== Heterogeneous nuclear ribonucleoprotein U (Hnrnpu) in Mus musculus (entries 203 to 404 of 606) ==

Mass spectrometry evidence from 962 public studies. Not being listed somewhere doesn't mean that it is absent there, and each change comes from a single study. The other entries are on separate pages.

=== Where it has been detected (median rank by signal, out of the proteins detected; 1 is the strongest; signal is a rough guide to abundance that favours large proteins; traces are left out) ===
• colon tuft cells  #69 of 830 (1 study)
• BV-2 cells  #190 of 6000 (5 studies, 80 to 240)
• hippocampal neurons  #210 of 7300 (2 studies, 140 to 270)
• calvarial osteoblasts  #170 of 4800 (1 study)
• dentate gyrus  #150 of 3800 (2 studies, 82 to 220)
• colon (Mus musculus with Citrobacter rodentium)  #170 of 4700 (1 study)
• cortical cultures  #130 of 2700 (2 studies, 24 to 230)
• jejunum  #170 of 4500 (4 studies, 110 to 1200)
• prefrontal cortex  #190 of 5600 (4 studies, 160 to 600)
• bone marrow stromal cells  #73 of 800 (1 study)
• peritoneal mast cells  #180 of 4700 (1 study)
• forepaw  #160 of 3500 (1 study)
• embryonic heart ventricle  #60 of 500 (1 study)
• RAW264.7 cells (Mus musculus with Streptococcus suis)  #140 of 2800 (1 study)
• type II pneumocytes  #110 of 1600 (1 study)
• cultured hippocampal neurons  #190 of 4400 (1 study)
• heart endothelial cells  #82 of 820 (1 study)
• lung  #210 of 5000 (22 studies, middle half 150 to 240)
• aortic root  #150 of 2400 (1 study)
• nucleus pulposus  #200 of 4300 (1 study)
• cultured microglia  #260 of 7000 (1 study)
• kidney (Mus musculus with Mouse kidney parvovirus)  #140 of 2100 (1 study)
• mixed forebrain culture  #180 of 3300 (1 study)
• ileum  #120 of 1600 (3 studies, 100 to 310)
• peritoneal macrophages  #250 of 6800 (1 study)
• hepatocytes  #230 of 5300 (4 studies, 160 to 1300)
• colon  #180 of 3300 (12 studies, middle half 160 to 220)
• small intestine  #250 of 6000 (2 studies, 170 to 320)
• hippocampal slice culture  #140 of 1800 (1 study)
• hippocampal CA pyramidal cell layer  #200 of 3800 (1 study)
• cortical cultures (Mus musculus with Human alphaherpesvirus 1)  #210 of 4100 (1 study)
• bone marrow-derived dendritic cells  #180 of 2900 (2 studies, 81 to 270)
• TtT/GF cells  #140 of 2000 (1 study)
• frontal cortex  #240 of 5400 (2 studies, 190 to 300)
• forebrain  #230 of 4700 (2 studies, 120 to 330)
• pericytes  #240 of 5000 (1 study)
• hepatocellular carcinoma tumor  #110 of 1100 (1 study)
• skin  #170 of 2600 (4 studies, 130 to 200)
• PMJ2-R cells  #65 of 370 (1 study)
• circle of Willis  #220 of 4000 (1 study)
• lung endothelial cells  #100 of 900 (1 study)
• Hoxb8-derived macrophages  #250 of 5100 (2 studies, 220 to 280)
• stomach  #320 of 7700 (3 studies, 150 to 470)
• splenic red pulp macrophages  #290 of 6400 (1 study)
• large intestine  #320 of 7300 (1 study)
• C2C12 myoblasts  #160 of 1700 (1 study)
• sciatic nerve  #300 of 5500 (6 studies, 160 to 540)
• brain  #270 of 4400 (47 studies, middle half 200 to 360)
• cerebral cortex  #270 of 4400 (16 studies, middle half 200 to 330)
• intestinal crypt (Paneth cell-enriched)  #130 of 1000 (1 study)
• cornea  #130 of 1000 (2 studies, 110 to 150)
• intestine  #320 of 6000 (4 studies, 99 to 500)
• gonadal white adipocytes  #360 of 7600 (1 study)
• ileum (Mus musculus with Schistosoma mansoni)  #140 of 1100 (1 study)
• striatum  #290 of 4700 (11 studies, middle half 240 to 460)
• intestinal villus  #140 of 1000 (1 study)
• diaphragm  #340 of 6100 (1 study)
• thalamus  #320 of 5200 (2 studies, 250 to 390)
• preosteoclasts  #330 of 5600 (1 study)
• mini-oocytes  #350 of 6000 (1 study)
• trachea  #160 of 1300 (1 study)
• adipose tissue  #360 of 6500 (1 study)
• kidney  #320 of 4600 (29 studies, middle half 180 to 420)
• bone marrow myeloid cells  #81 of 300 (1 study)
• C2C12 myotubes  #290 of 3700 (4 studies, 130 to 940)
• colonic mucus  #190 of 1500 (1 study)
• kidney tubules  #380 of 6100 (2 studies, 370 to 390)
• ear dermis  #220 of 2000 (1 study)
• pancreas  #260 of 2700 (5 studies, 160 to 540)
• epididymal white adipose tissue  #350 of 4800 (5 studies, 190 to 620)
• thoracic aorta  #330 of 4400 (2 studies, 210 to 450)
• cochlea  #180 of 1300 (1 study)
• motor cortex  #230 of 2100 (1 study)
• morula  #250 of 2400 (4 studies, 230 to 1400)
• hippocampus  #330 of 4100 (46 studies, middle half 230 to 450)
• femur  #320 of 3700 (2 studies, 90 to 540)
• liver-recruited macrophages  #360 of 4600 (1 study)
• pancreatic cancer organoids  #390 of 5100 (1 study)
• granulosa cells  #320 of 3200 (1 study)
• synovial fluid  #250 of 2000 (1 study)
• periodontal ligament  #120 of 500 (1 study)
• muscle  #330 of 3500 (3 studies, 280 to 460)
• bone marrow-derived dendritic cells (Mus musculus with Murine coronavirus)  #290 of 2600 (1 study)
• muscle-tendon junction  #340 of 3400 (1 study)
• kidney cortex  #250 of 1700 (2 studies, 130 to 370)
• cornea (Mus musculus with Homo sapiens)  #170 of 830 (1 study)
• Purkinje cells  #310 of 2600 (1 study)
• skeletal muscle endothelial cells  #170 of 810 (1 study)
• heart left ventricle  #320 of 2900 (7 studies, 58 to 570)
• cecal submucosal edema  #280 of 2100 (1 study)
• subcutaneous white adipose tissue  #480 of 6100 (3 studies, 290 to 590)
• spinal cord  #350 of 3300 (6 studies, 290 to 620)
• bone marrow-derived macrophages (Mus musculus with Mycobacterium avium)  #290 of 2100 (1 study)
• liver  #420 of 4300 (99 studies, middle half 310 to 490)
• cortex  #320 of 2500 (5 studies, 200 to 2500)
• medial prefrontal cortex  #310 of 2400 (1 study)
• aortic arch  #290 of 1900 (2 studies, 210 to 360)
• right atrium  #490 of 5500 (2 studies, 420 to 560)
• MPC3 cells  #330 of 2500 (1 study)
• flexor digitorum brevis muscle  #270 of 1700 (1 study)
• left atrium  #490 of 5300 (2 studies, 380 to 600)
• intestinal smooth muscle  #210 of 960 (1 study)
• ventral tegmental area  #390 of 3200 (1 study)
• aorta  #370 of 2800 (6 studies, 330 to 500)
• gonadal adipose tissue  #560 of 6400 (1 study)
• brainstem  #500 of 5000 (2 studies, 270 to 730)
• prostate  #400 of 3100 (2 studies, 350 to 450)
• cortico-hippocampal neurons  #460 of 3800 (1 study)
• Renca cells  #230 of 920 (1 study)
• left ventricle  #520 of 4700 (6 studies, 250 to 750)
• hypothalamus  #500 of 3900 (9 studies, middle half 360 to 800)
• nucleus accumbens  #330 of 1700 (4 studies, 260 to 700)
• seminal vesicle  #190 of 560 (1 study)
• heart  #480 of 3400 (37 studies, middle half 380 to 670)
• back skin dermis  #360 of 1900 (1 study)
• visceral adipose tissue  #650 of 6300 (2 studies, 470 to 840)
• brown adipose tissue  #510 of 3800 (12 studies, middle half 440 to 580)
• intestinal dendritic cells  #200 of 580 (1 study)
• caudate putamen  #330 of 1500 (1 study)
• GT1-7 cells  #540 of 3700 (1 study)
• right ventricle  #620 of 4800 (4 studies, 500 to 680)
• subcutaneous adipose tissue  #710 of 6200 (2 studies, 500 to 920)
• late 2-cell embryo  #650 of 5200 (2 studies, 600 to 700)
• tendon  #490 of 3000 (2 studies, 230 to 740)
• J774A.1 cells (Mus musculus with Mycobacterium smegmatis)  #190 of 430 (1 study)
• skeletal muscle fibers  #300 of 1000 (2 studies, 190 to 410)
• pancreatic beta cells  #500 of 2700 (2 studies, 470 to 540)
• skeletal muscle  #570 of 3200 (17 studies, middle half 420 to 700)
• ventral mesencephalon  #390 of 1500 (1 study)
• medial forebrain bundle  #400 of 1500 (1 study)
• 8-cell embryo  #460 of 1900 (4 studies, 290 to 510)
• oocytes  #570 of 2800 (6 studies, 91 to 1200)
• superior mesenteric artery  #540 of 2400 (1 study)
• midbrain  #780 of 5100 (1 study)
• brain interstitial fluid  #250 of 510 (1 study)
• cardiomyocytes  #690 of 3900 (2 studies, 620 to 760)
• lacrimal gland  #430 of 1500 (1 study)
• saliva  #590 of 2700 (1 study)
• soleus muscle  #740 of 4200 (7 studies, 350 to 1000)
• myeloid-derived suppressor cells  #210 of 340 (1 study)
• corpus callosum  #840 of 5100 (2 studies, 570 to 1100)
• mammary xenograft tumor (Homo sapiens with Mus musculus)  #1100 of 8100 (1 study)
• small mesenteric artery  #410 of 1100 (1 study)
• peripheral nerve  #700 of 2900 (1 study)
• 4-cell embryo  #540 of 1700 (4 studies, 530 to 750)
• primary hepatocytes  #930 of 4900 (2 studies, 770 to 1100)
• extensor digitorum longus muscle  #780 of 3400 (2 studies, 360 to 1200)
• heart infarct border zone  #730 of 2900 (1 study)
• late 1-cell embryo  #1000 of 5200 (2 studies, 960 to 1000)
• bronchoalveolar lavage fluid  #600 of 1900 (2 studies, 490 to 710)
• embryo  #1000 of 5400 (2 studies, 64 to 2000)
• sperm  #950 of 4200 (3 studies, 440 to 1100)
• gastrocnemius muscle  #850 of 3100 (6 studies, 520 to 1100)
• blood plasma  #760 of 2400 (1 study)
• renal proximal tubule cells  #740 of 2000 (1 study)
• rectus femoris muscle  #850 of 2700 (1 study)
• MII oocytes  #1200 of 5200 (2 studies, 1100 to 1300)
• triceps brachii muscle  #740 of 2000 (1 study)
• middle cerebral artery  #590 of 1100 (1 study)
• ascites  #720 of 1500 (2 studies, 620 to 810)
• tibialis anterior muscle  #900 of 2000 (3 studies, 570 to 920)
• 2-cell embryo  #880 of 1800 (2 studies, 860 to 910)
• quadriceps muscle  #1200 of 3100 (3 studies, 460 to 1200)
• lens fiber cells  #1000 of 2300 (1 study)
• pancreatic ductal adenocarcinoma xenograft (Homo sapiens with Mus musculus)  #1200 of 2800 (1 study)
• urine  #1100 of 2000 (1 study)
• reticulocytes  #1200 of 1900 (1 study)
• full-grown oocytes  #1500 of 3200 (2 studies, 1500 to 1600)
• cerebrospinal fluid  #1400 of 2500 (2 studies, 940 to 1900)
• oocytes and preimplantation embryos  #1500 of 2600 (1 study)
• 1-cell embryo  #1400 of 2500 (1 study)

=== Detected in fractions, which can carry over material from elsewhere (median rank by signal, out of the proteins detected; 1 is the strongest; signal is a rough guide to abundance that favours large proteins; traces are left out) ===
• C2C12 cells, nucleus  #4 of 5800 (1 study)
• liver, nucleus  #6 of 2800 (1 study)
• embryonic fibroblasts, chromatin gradient fraction 2  #7 of 1900 (1 study)
• brain, nucleus  #8 of 1600 (2 studies, 7 to 9)
• early differentiated embryonic stem cells, chromatin  #13 of 4200 (1 study)
• brain, pericentric heterochromatin  #11 of 2800 (1 study)
• embryonic stem cells, chromatin  #12 of 3400 (6 studies, 7 to 59)
• iKras PDAC cells, RNA-bound proteins (OOPS interface)  #11 of 2200 (1 study)
• forebrain excitatory neurons, nucleus  #13 of 2100 (1 study)
• embryonic fibroblasts, chromatin gradient fraction 3  #9 of 990 (1 study)
• embryonic stem cells, nuclear extract  #16 of 3200 (2 studies, 11 to 22)
• liver, pericentric heterochromatin  #14 of 2100 (1 study)
• epiblast stem cells, chromatin  #23 of 4000 (1 study)
• hepatic stellate cells, membranes  #23 of 3900 (1 study)
• leptotene/zygotene spermatocytes, chromatin  #17 of 1700 (1 study)
• embryonic fibroblasts, chromatin gradient fraction 4  #19 of 1900 (1 study)
• embryonic stem cells, cytosol  #26 of 3300 (1 study)
• embryonic stem cells, nucleus  #31 of 4200 (3 studies, 13 to 60)
• pluripotent stem cells, chromatin  #36 of 5600 (1 study)
• retina outer nuclear layer, outer nuclear layer  #30 of 3200 (1 study)
• mesothelial cells, membranes  #47 of 6000 (1 study)
• pachytene/diplotene/diakinesis spermatocytes, chromatin  #28 of 2000 (1 study)
• small intestinal epithelial cells, membranes  #50 of 6400 (1 study)
• embryonic stem cells, ribosome-associated proteins  #17 of 730 (1 study)
• MH-S cells, extracellular vesicles  #42 of 4300 (1 study)
• bone marrow, membranes  #60 of 8500 (1 study)
• retina, membranes  #43 of 2600 (2 studies, 31 to 55)
• brain, ribosomes  #17 of 340 (1 study)
• embryonic stem cells, ribosome pellet  #27 of 730 (1 study)
• brain endothelial cells, extracellular vesicles  #71 of 4900 (1 study)
• embryonic stem cells, mitotic chromosomes  #65 of 3100 (1 study)